## 4-Hydroxynonenal

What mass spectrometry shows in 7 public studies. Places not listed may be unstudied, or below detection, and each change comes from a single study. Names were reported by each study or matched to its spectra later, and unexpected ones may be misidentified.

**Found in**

* blood plasma (Mus musculus)	2 studies
* jejunum lumen (Homo sapiens)	1 study
* blood plasma (Homo sapiens)	1 study
* MDA-MB-231 cells (Homo sapiens)	1 study
* heart (Mus musculus)	1 study
* urine (Rattus norvegicus)	1 study